**dITP/XTP pyrophosphatase (PP_5100) in Pseudomonas putida [Q88CT0]**

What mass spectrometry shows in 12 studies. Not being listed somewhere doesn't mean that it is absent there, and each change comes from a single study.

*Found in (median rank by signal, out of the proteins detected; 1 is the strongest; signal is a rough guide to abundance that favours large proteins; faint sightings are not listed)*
cultured cells — no. 1200 of 2100 (12 studies, middle half 1100 to 1300)

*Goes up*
CRISPRi PP_0368+PP_0751+PP_4189 vs control strain, in Pseudomonas putida KT2440 CRISPRi strains engineered for isoprenol production: 2.1-fold (n=3)
CRISPRi PP_0812+PP_0813+PP_1317 vs control strain, in Pseudomonas putida KT2440 CRISPRi strains engineered for isoprenol production: 2.4-fold (n=3)
CRISPRi PP_0812+PP_0813+PP_4189 vs control strain, in Pseudomonas putida KT2440 CRISPRi strains engineered for isoprenol production: 2.1-fold (n=3)
CRISPRi PP_0812+PP_0815+PP_2136 vs control strain, in Pseudomonas putida KT2440 CRISPRi strains engineered for isoprenol production: 2.2-fold (n=3)

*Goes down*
48 h vs 8 h in deepwell plates, in Pseudomonas putida KT2440 engineered strain 2595: 1.6-fold (n=3)